hupB (DNA-binding protein HU-beta) in Pseudomonas aeruginosa

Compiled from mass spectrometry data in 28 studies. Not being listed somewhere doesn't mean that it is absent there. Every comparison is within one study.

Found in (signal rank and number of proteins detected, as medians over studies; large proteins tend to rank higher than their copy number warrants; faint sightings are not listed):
intracellular in epithelial cells (Pseudomonas aeruginosa with Homo sapiens)  no. 8 of 4200 (1 study)
cultured cells (Pseudomonas aeruginosa with Pseudomonas phage WCHPA-P1)  no. 9 of 3400 (1 study)
cultured cells  no. 15 of 2300 (19 studies, middle half 7 to 32)
cultured cells (Pseudomonas aeruginosa with Pseudomonas phage phiKZ)  no. 42 of 3000 (2 studies, 32 to 51)
pellicle biofilm  no. 120 of 1800 (1 study)

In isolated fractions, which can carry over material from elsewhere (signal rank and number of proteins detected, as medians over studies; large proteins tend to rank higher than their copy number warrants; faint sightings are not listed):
cultured cells, membranes  no. 1 of 3600 (1 study)
cultured cells, soluble fraction  no. 2 of 2200 (1 study)
cultured cells, extracellular vesicles  no. 52 of 1500 (2 studies, 1 to 100)
cultured cells, polyphosphate granule-enriched pellet  no. 61 of 720 (1 study)
cultured cells, culture medium  no. 130 of 520 (2 studies, 100 to 160)

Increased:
Pseudomonas aeruginosa PAO1 cells; 10 µM D3 vs DMSO: 1.9-fold (n=4)

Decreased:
Pseudomonas aeruginosa PAO1 cells grown in LB; lon disruption mutant vs wild type, at 0 min after spectinomycin: 1.7-fold (n=3)